# Metabolite changes in Saccharomyces cerevisiae sam1 sam2 double-knockout cells 2 h after S-adenosylmethionine withdrawal

SAM1 and SAM2 encode the two S-adenosylmethionine (SAM) synthetases of budding yeast, so cells lacking both cannot make SAM and grow only when SAM is added to the medium. Double-knockout cells of the CEN.PK background were grown to log phase with SAM, washed, and moved to synthetic defined medium without it. This comparison sets cells 2 h after the switch against cells taken at the switch. SAM is the main methyl donor and is also needed by the radical-SAM enzyme that makes lipoate for mitochondrial TCA-cycle enzymes.

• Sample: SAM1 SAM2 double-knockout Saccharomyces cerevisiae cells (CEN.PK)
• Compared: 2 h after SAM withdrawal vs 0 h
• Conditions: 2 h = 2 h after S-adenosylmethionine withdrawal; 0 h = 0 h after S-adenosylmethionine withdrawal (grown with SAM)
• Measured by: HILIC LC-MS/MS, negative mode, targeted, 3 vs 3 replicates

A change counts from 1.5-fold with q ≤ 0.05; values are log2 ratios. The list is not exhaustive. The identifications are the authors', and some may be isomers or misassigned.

Of 125 compounds compared, 11 were higher and 9 lower in “2 h” than in “0 h”.

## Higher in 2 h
• Trehalose  +3.1, 3/3 agree
• UTP  +2.1, 3/3 agree
• Adenosine 5'-phosphosulfate  +1.9, 3/3 agree
• Carbamoyl phosphate  +1.5, 3/3 agree
• Uridine  +1.5, 3/3 agree
• Pantothenic acid  +1.4, 3/3 agree
• NADPH  +1.3, 3/3 agree
• dGTP  +1.1, 3/3 agree
• NADP+  +1.0, 3/3 agree
• Aminoadipic acid  +1.0, 3/3 agree
• Malic acid  +1.0, 3/3 agree

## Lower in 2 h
• Inosine  -4.0, 3/3 agree
• Hypoxanthine  -3.9, 3/3 agree
• 4-Aminobenzoic acid  -2.9, 3/3 agree
• S-Adenosylhomocysteine  -2.2, 3/3 agree
• 2-Isopropylmalic acid  -1.4, 3/3 agree
• Uric acid  -1.3, 3/3 agree
• Orotic acid  -1.3, 3/3 agree
• Glutathione  -1.2, 3/3 agree
• Xanthosine  -1.2, 3/3 agree

S-adenosylhomocysteine, the product of SAM-dependent methylation, falls soon after withdrawal, as expected when SAM runs short. Trehalose rises while inosine and hypoxanthine drop sharply. Because the baseline is the culture at the moment of withdrawal, time in fresh medium and slowing growth also shape these differences.